## Sus scrofa DnaJ heat shock protein family (Hsp40) member C6 (DNAJC6)

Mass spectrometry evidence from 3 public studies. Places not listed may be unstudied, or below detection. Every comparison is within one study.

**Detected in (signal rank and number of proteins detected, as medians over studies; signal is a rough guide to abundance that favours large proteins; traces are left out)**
- cerebral cortex: #360 of 4600 (1 study)
- caudate nucleus: #490 of 5100 (1 study)
- ileum: #1000 of 3300 (1 study)
- cecum: #1500 of 3500 (1 study)
- stomach fundus: #1200 of 2400 (1 study)
- jejunum: #1700 of 3500 (1 study)
- proximal colon: #1800 of 3500 (1 study)
- duodenum: #2200 of 3500 (1 study)
- pancreatic ductal organoids: #5600 of 8300 (1 study)